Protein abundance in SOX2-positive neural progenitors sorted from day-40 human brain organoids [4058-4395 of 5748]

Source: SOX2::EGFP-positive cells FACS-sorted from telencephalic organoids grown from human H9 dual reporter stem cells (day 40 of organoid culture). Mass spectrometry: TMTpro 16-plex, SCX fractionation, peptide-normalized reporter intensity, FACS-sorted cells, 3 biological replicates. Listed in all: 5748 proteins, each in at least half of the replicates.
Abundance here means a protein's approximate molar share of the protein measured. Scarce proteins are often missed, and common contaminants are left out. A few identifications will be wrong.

symbol,protein,share (ppm)
MTARC1,Mitochondrial amidoxime-reducing component 1,37
SYP,Synaptophysin,37
FLNC,Filamin-C,37
INTS5,Integrator complex subunit 5,37
WDR91,WD repeat-containing protein 91,37
EXOG,"Nuclease EXOG, mitochondrial",37
SSBP4,Single-stranded DNA-binding protein 4,37
MINDY3,Ubiquitin carboxyl-terminal hydrolase MINDY-3,37
CHD1,Chromodomain-helicase-DNA-binding protein 1,37
ZNF771,Zinc finger protein 771,37
KIF21B,Kinesin-like protein KIF21B,37
AKT2,RAC-beta serine/threonine-protein kinase,37
MRPL21,Large ribosomal subunit protein bL21m,37
COQ6,"Ubiquinone biosynthesis monooxygenase COQ6, mitochondrial",37
RERE,Arginine-glutamic acid dipeptide repeats protein,37
SUPT7L,STAGA complex 65 subunit gamma,37
YIPF6,Protein YIPF6,37
NRAS,GTPase NRas,37
HAUS8,HAUS augmin-like complex subunit 8,37
ZBED1,E3 SUMO-protein ligase ZBED1,37
SLC7A5,Large neutral amino acids transporter small subunit 1,37
F8A1,40-kDa huntingtin-associated protein,37
ATP2C1,Calcium-transporting ATPase type 2C member 1,37
MPP2,MAGUK p55 subfamily member 2,37
MBNL1,Muscleblind-like protein 1,37
INTS7,Integrator complex subunit 7,37
FAHD2A,"Oxaloacetate tautomerase FAHD2A, mitochondrial",37
DCAF5,DDB1- and CUL4-associated factor 5,36
FOXJ2,Forkhead box protein J2,36
SIN3B,Paired amphipathic helix protein Sin3b,36
FIZ1,Flt3-interacting zinc finger protein 1,36
WIPF2,WAS/WASL-interacting protein family member 2,36
RUSF1,RUS family member 1,36
MBTD1,MBT domain-containing protein 1,36
TBC1D23,TBC1 domain family member 23,36
PBXIP1,Pre-B-cell leukemia transcription factor-interacting protein 1,36
SFXN4,Sideroflexin-4,36
SDE2,Splicing regulator SDE2,36
BRSK2,Serine/threonine-protein kinase BRSK2,36
STX5,Syntaxin-5,36
PCK2,"Phosphoenolpyruvate carboxykinase [GTP], mitochondrial",36
HECTD1,E3 ubiquitin-protein ligase HECTD1,36
GEMIN2,Gem-associated protein 2,36
C2CD5,C2 domain-containing protein 5,36
NAB2,NGFI-A-binding protein 2,36
YBEY,Endoribonuclease YbeY,36
PPP2R5B,Serine/threonine-protein phosphatase 2A 56 kDa regulatory subunit beta isoform,36
FBXL20,F-box/LRR-repeat protein 20,36
DIRAS1,GTP-binding protein Di-Ras1,36
PLEKHA5,Pleckstrin homology domain-containing family A member 5,36
DNAJC13,DnaJ homolog subfamily C member 13,36
MMAA,"Methylmalonic aciduria type A protein, mitochondrial",36
WRAP53,Telomerase Cajal body protein 1,36
RBM7,RNA-binding protein 7,36
PACS2,Phosphofurin acidic cluster sorting protein 2,36
SDAD1,Protein SDA1 homolog,36
NUSAP1,Nucleolar and spindle-associated protein 1,36
RBKS,Ribokinase,36
WASHC5,WASH complex subunit 5,36
OCRL,Inositol polyphosphate 5-phosphatase OCRL,36
IPO11,Importin-11,36
POLR3C,DNA-directed RNA polymerase III subunit RPC3,36
ARHGAP5,Rho GTPase-activating protein 5,35
QRSL1,"Glutamyl-tRNA(Gln) amidotransferase subunit A, mitochondrial",35
RALGAPB,Ral GTPase-activating protein subunit beta,35
VTI1B,Vesicle transport through interaction with t-SNAREs homolog 1B,35
CREBBP,CREB-binding protein,35
HSPBAP1,HSPB1-associated protein 1,35
DDX20,Probable ATP-dependent RNA helicase DDX20,35
C19orf47,Uncharacterized protein C19orf47,35
SPINDOC,Spindlin interactor and repressor of chromatin-binding protein,35
CAMSAP3,Calmodulin-regulated spectrin-associated protein 3,35
DYRK1A,Dual specificity tyrosine-phosphorylation-regulated kinase 1A,35
CBR3,Carbonyl reductase [NADPH] 3,35
CACTIN,Splicing factor Cactin,35
DTX3,Probable E3 ubiquitin-protein ligase DTX3,35
ACTR8,Actin-related protein 8,35
EOMES,Eomesodermin homolog,35
SUFU,Suppressor of fused homolog,35
DVL2,Segment polarity protein dishevelled homolog DVL-2,35
SYNJ1,Synaptojanin-1,35
MAP4K5,Mitogen-activated protein kinase kinase kinase kinase 5,35
EVI5L,EVI5-like protein,35
WDR54,WD repeat-containing protein 54,35
TIMMDC1,"Complex I assembly factor TIMMDC1, mitochondrial",35
NBEA,Neurobeachin,35
MYT1,Myelin transcription factor 1,35
GFOD2,Glucose-fructose oxidoreductase domain-containing protein 2,35
UCKL1,Uridine-cytidine kinase-like 1,35
PLCH1,"1-phosphatidylinositol 4,5-bisphosphate phosphodiesterase eta-1",35
PIAS4,E3 SUMO-protein ligase PIAS4,35
APBA2,Amyloid-beta A4 precursor protein-binding family A member 2,35
PPP4R3B,Serine/threonine-protein phosphatase 4 regulatory subunit 3B,35
STX17,Syntaxin-17,35
DNASE2,Deoxyribonuclease-2-alpha,35
TRUB1,Pseudouridylate synthase TRUB1,35
MTARC2,Mitochondrial amidoxime reducing component 2,35
SOX4,Transcription factor SOX-4,35
NLE1,Notchless protein homolog 1,35
BRAP,BRCA1-associated protein,35
CAMSAP2,Calmodulin-regulated spectrin-associated protein 2,35
ESF1,ESF1 homolog,35
TDRD3,Tudor domain-containing protein 3,35
NR2F1,COUP transcription factor 1,35
UBAP2,Ubiquitin-associated protein 2,35
PRDM10,PR domain zinc finger protein 10,35
SIRT6,NAD-dependent protein deacylase sirtuin-6,35
ZFYVE19,Abscission/NoCut checkpoint regulator,35
RPIA,Ribose-5-phosphate isomerase,35
PRKAA2,5'-AMP-activated protein kinase catalytic subunit alpha-2,34
TTI2,TELO2-interacting protein 2,34
PMS2,Mismatch repair endonuclease PMS2,34
ZNF414,Zinc finger protein 414,34
WDR11,WD repeat-containing protein 11,34
IBA57,"Iron-sulfur cluster assembly factor IBA57, mitochondrial",34
GLS,"Glutaminase kidney isoform, mitochondrial",34
NAV1,Neuron navigator 1,34
XPO4,Exportin-4,34
DAAM1,Disheveled-associated activator of morphogenesis 1,34
SETD1A,Histone-lysine N-methyltransferase SETD1A,34
BCL9,B-cell CLL/lymphoma 9 protein,34
DHX29,ATP-dependent RNA helicase DHX29,34
CRYAA,Alpha-crystallin A chain,34
POLA2,DNA polymerase alpha subunit B,34
KIF5A,Kinesin heavy chain isoform 5A,34
GAK,Cyclin-G-associated kinase,34
PXMP2,Peroxisomal membrane protein 2,34
PARG,Poly(ADP-ribose) glycohydrolase,34
MCM3AP,Germinal-center associated nuclear protein,34
MIPEP,Mitochondrial intermediate peptidase,34
RMC1,Regulator of MON1-CCZ1 complex,34
GSTCD,Glutathione S-transferase C-terminal domain-containing protein,34
KIF3B,Kinesin-like protein KIF3B,34
PLCB3,"1-phosphatidylinositol 4,5-bisphosphate phosphodiesterase beta-3",34
EPB41L1,Band 4.1-like protein 1,34
EARS2,"Nondiscriminating glutamyl-tRNA synthetase EARS2, mitochondrial",34
PKNOX1,Homeobox protein PKNOX1,34
ZNF48,Zinc finger protein 48,34
POT1,Protection of telomeres protein 1,34
TERF1,Telomeric repeat-binding factor 1,34
GAB1,GRB2-associated-binding protein 1,34
DHX37,Probable ATP-dependent RNA helicase DHX37,34
SHOC2,Leucine-rich repeat protein SHOC-2,34
PRMT9,Protein arginine N-methyltransferase 9,34
TIMELESS,Protein timeless homolog,34
SLU7,Pre-mRNA-splicing factor SLU7,34
CCNH,Cyclin-H,34
ACADS,"Short-chain specific acyl-CoA dehydrogenase, mitochondrial",34
USP8,Ubiquitin carboxyl-terminal hydrolase 8,34
GTPBP10,GTP-binding protein 10,34
TOM1,Target of Myb1 membrane trafficking protein,34
GRAMD1A,Protein Aster-A,33
ATAD2B,ATPase family AAA domain-containing protein 2B,33
POLR3A,DNA-directed RNA polymerase III subunit RPC1,33
AATF,Protein AATF,33
VPS35L,VPS35 endosomal protein-sorting factor-like,33
CYGB,Cytoglobin,33
ZMIZ1,Zinc finger MIZ domain-containing protein 1,33
IPO4,Importin-4,33
ZBTB33,Transcriptional regulator Kaiso,33
SCO1,"Protein SCO1 homolog, mitochondrial",33
APTX,Aprataxin,33
RFXAP,Regulatory factor X-associated protein,33
FUT8,"Alpha-(1,6)-fucosyltransferase",33
PIK3R4,Phosphoinositide 3-kinase regulatory subunit 4,33
POLR1E,DNA-directed RNA polymerase I subunit RPA49,33
RHOC,Rho-related GTP-binding protein RhoC,33
VPS37B,Vacuolar protein sorting-associated protein 37B,33
SLC44A2,Choline transporter-like protein 2,33
ZNF362,Zinc finger protein 362,33
CEPT1,Choline/ethanolaminephosphotransferase 1,33
ZNF516,Zinc finger protein 516,33
TMEM9,Proton-transporting V-type ATPase complex assembly regulator TMEM9,33
PODXL,Podocalyxin,33
WDR13,WD repeat-containing protein 13,33
LYSMD1,LysM and putative peptidoglycan-binding domain-containing protein 1,33
COL18A1,Collagen alpha-1(XVIII) chain,33
COG1,Conserved oligomeric Golgi complex subunit 1,33
CDK19,Cyclin-dependent kinase 19,33
SMG8,Nonsense-mediated mRNA decay factor SMG8,33
ISLR2,Immunoglobulin superfamily containing leucine-rich repeat protein 2,33
AVL9,Late secretory pathway protein AVL9 homolog,33
PLCB1,"1-phosphatidylinositol 4,5-bisphosphate phosphodiesterase beta-1",33
THNSL1,Threonine synthase-like 1,33
MAP3K7,Mitogen-activated protein kinase kinase kinase 7,33
HTT,Huntingtin,33
WDR37,WD repeat-containing protein 37,33
NR2C2AP,Nuclear receptor 2C2-associated protein,33
MACO1,Macoilin,33
POGLUT2,Protein O-glucosyltransferase 2,33
INTS6,Integrator complex subunit 6,33
ACSL1,Long-chain-fatty-acid--CoA ligase 1,33
YME1L1,ATP-dependent zinc metalloprotease YME1L1,33
TRIM67,Tripartite motif-containing protein 67,33
RACGAP1,Rac GTPase-activating protein 1,33
POLR3D,DNA-directed RNA polymerase III subunit RPC4,33
HLTF,Helicase-like transcription factor,32
ABCB6,ATP-binding cassette sub-family B member 6,32
VGLL4,Transcription cofactor vestigial-like protein 4,32
CLUH,Clustered mitochondria protein homolog,32
BAG3,BAG family molecular chaperone regulator 3,32
PRRC2B,Protein PRRC2B,32
HIF1AN,Hypoxia-inducible factor 1-alpha inhibitor,32
CCDC127,Coiled-coil domain-containing protein 127,32
ERCC3,General transcription and DNA repair factor IIH helicase/translocase subunit XPB,32
OSBPL11,Oxysterol-binding protein-related protein 11,32
HTRA2,"Serine protease HTRA2, mitochondrial",32
DDI2,Protein DDI1 homolog 2,32
RPTOR,Regulatory-associated protein of mTOR,32
N4BP1,NEDD4-binding protein 1,32
FBXO11,F-box only protein 11,32
REM2,GTP-binding protein REM 2,32
TBCEL,Tubulin-specific chaperone cofactor E-like protein,32
LNPEP,Leucyl-cystinyl aminopeptidase,32
ATP8A1,Phospholipid-transporting ATPase IA,32
B4GALT7,"Beta-1,4-galactosyltransferase 7",32
CLCN6,H(+)/Cl(-) exchange transporter 6,32
CAMSAP1,Calmodulin-regulated spectrin-associated protein 1,32
CHD8,Chromodomain-helicase-DNA-binding protein 8,32
ZNF691,Zinc finger protein 691,32
WDR89,WD repeat-containing protein 89,32
LRSAM1,E3 ubiquitin-protein ligase LRSAM1,32
TXNDC16,Thioredoxin domain-containing protein 16,32
POU2F1,"POU domain, class 2, transcription factor 1",32
VCAN,Versican core protein,32
ZNF318,Zinc finger protein 318,32
VRK3,Serine/threonine-protein kinase VRK3,32
RCAN1,Calcipressin-1,32
AURKB,Aurora kinase B,32
DIP2B,Disco-interacting protein 2 homolog B,32
L3MBTL3,Lethal(3)malignant brain tumor-like protein 3,32
ERCC5,DNA excision repair protein ERCC-5,32
LARP4,La-related protein 4,32
NFATC2IP,NFATC2-interacting protein,32
SPTLC2,Serine palmitoyltransferase 2,32
INPP5F,Phosphatidylinositide phosphatase SAC2,32
RANGRF,Ran guanine nucleotide release factor,32
SRFBP1,Serum response factor-binding protein 1,32
RRM2B,Ribonucleoside-diphosphate reductase subunit M2 B,32
IDUA,Alpha-L-iduronidase,32
HAUS4,HAUS augmin-like complex subunit 4,32
LIMD1,LIM domain-containing protein 1,32
TAMM41,"Phosphatidate cytidylyltransferase, mitochondrial",31
CDKN2C,Cyclin-dependent kinase 4 inhibitor C,31
ACBD5,Acyl-CoA-binding domain-containing protein 5,31
DHX8,ATP-dependent RNA helicase DHX8,31
NSMCE2,E3 SUMO-protein ligase NSE2,31
NSMCE1,Non-structural maintenance of chromosomes element 1 homolog,31
SIGMAR1,Sigma non-opioid intracellular receptor 1,31
NCKIPSD,NCK-interacting protein with SH3 domain,31
ZNF446,Zinc finger protein 446,31
PREX1,"Phosphatidylinositol 3,4,5-trisphosphate-dependent Rac exchanger 1 protein",31
SNIP1,Smad nuclear-interacting protein 1,31
KDM2A,Lysine-specific demethylase 2A,31
LRP1,Prolow-density lipoprotein receptor-related protein 1,31
DHRS11,Dehydrogenase/reductase SDR family member 11,31
LRRFIP1,Leucine-rich repeat flightless-interacting protein 1,31
KIF15,Kinesin-like protein KIF15,31
ENDOG,"Endonuclease G, mitochondrial",31
STIM1,Stromal interaction molecule 1,31
NT5C3B,7-methylguanosine phosphate-specific 5'-nucleotidase,31
BRD9,Bromodomain-containing protein 9,31
PEG10,Retrotransposon-derived protein PEG10,31
TCF4,Transcription factor 4,31
GALNT1,Polypeptide N-acetylgalactosaminyltransferase 1,31
SPG7,Mitochondrial inner membrane m-AAA protease component paraplegin,31
TRAPPC8,Trafficking protein particle complex subunit 8,31
ATL2,Atlastin-2,31
TADA3,Transcriptional adapter 3,31
XIAP,E3 ubiquitin-protein ligase XIAP,31
GRB10,Growth factor receptor-bound protein 10,31
UBE2Q1,Ubiquitin-conjugating enzyme E2 Q1,31
EHBP1,EH domain-binding protein 1,31
FBXW11,F-box/WD repeat-containing protein 11,31
NCOA2,Nuclear receptor coactivator 2,31
PPP6R2,Serine/threonine-protein phosphatase 6 regulatory subunit 2,31
SYVN1,E3 ubiquitin-protein ligase synoviolin,31
SORBS2,Sorbin and SH3 domain-containing protein 2,31
SIRT5,"NAD-dependent protein deacylase sirtuin-5, mitochondrial",31
DDX52,Probable ATP-dependent RNA helicase DDX52,31
BRF1,Transcription factor IIIB 90 kDa subunit,31
TEX264,Testis-expressed protein 264,31
GMIP,GEM-interacting protein,31
GPN1,GPN-loop GTPase 1,31
ZDHHC13,Palmitoyltransferase ZDHHC13,31
DCAF8,DDB1- and CUL4-associated factor 8,31
NOL3,Nucleolar protein 3,31
MLX,Max-like protein X,31
SAP30L,Histone deacetylase complex subunit SAP30L,31
CCDC167,Coiled-coil domain-containing protein 167,31
PDE2A,"cGMP-dependent 3',5'-cyclic phosphodiesterase",31
C1orf198,Uncharacterized protein C1orf198,30
COG8,Conserved oligomeric Golgi complex subunit 8,30
VMA12,Vacuolar ATPase assembly protein VMA12,30
ADPGK,ADP-dependent glucokinase,30
CDC123,Translation initiation factor eIF2 assembly protein,30
VPS50,Syndetin,30
PITPNM1,Membrane-associated phosphatidylinositol transfer protein 1,30
PNMA2,Paraneoplastic antigen Ma2,30
CELF3,CUGBP Elav-like family member 3,30
GXYLT1,Glucoside xylosyltransferase 1,30
PISD,"Phosphatidylserine decarboxylase proenzyme, mitochondrial",30
DNAL1,Dynein axonemal light chain 1,30
DDHD2,Triacylglycerol hydrolase DDHD2,30
MTG1,Mitochondrial ribosome-associated GTPase 1,30
ATN1,Atrophin-1,30
CLCN3,H(+)/Cl(-) exchange transporter 3,30
UPF3A,Regulator of nonsense transcripts 3A,30
TBC1D9B,TBC1 domain family member 9B,30
ANKLE2,Ankyrin repeat and LEM domain-containing protein 2,30
C9orf72,Guanine nucleotide exchange factor C9orf72,30
SCRN2,Secernin-2,30
DNAJC2,DnaJ homolog subfamily C member 2,30
KXD1,KxDL motif-containing protein 1,30
YRDC,Threonylcarbamoyl-AMP synthase,30
HMBOX1,Homeobox-containing protein 1,30
ZC3H8,Zinc finger CCCH domain-containing protein 8,30
MRPL9,Large ribosomal subunit protein bL9m,30
ARK2N,Protein ARK2N,30
L2HGDH,"L-2-hydroxyglutarate dehydrogenase, mitochondrial",30
ATP2B1,Plasma membrane calcium-transporting ATPase 1,30
SYT11,Synaptotagmin-11,30
OSTM1,Osteopetrosis-associated transmembrane protein 1,30
RNF121,E3 ubiquitin ligase RNF121,30
SALL1,Sal-like protein 1,30
AP5M1,AP-5 complex subunit mu-1,30
NAGLU,Alpha-N-acetylglucosaminidase,30
TRMT2A,tRNA (uracil-5-)-methyltransferase homolog A,30
FAM110B,Protein FAM110B,30
VPS37A,Vacuolar protein sorting-associated protein 37A,29
NKAP,NF-kappa-B-activating protein,29
MAEA,E3 ubiquitin-protein transferase MAEA,29
AGTPBP1,Cytosolic carboxypeptidase 1,29
GPC2,Glypican-2,29
NOP14,Nucleolar protein 14,29
MOSPD2,Motile sperm domain-containing protein 2,29
ERCC4,DNA repair endonuclease XPF,29
NFIC,Nuclear factor 1 C-type,29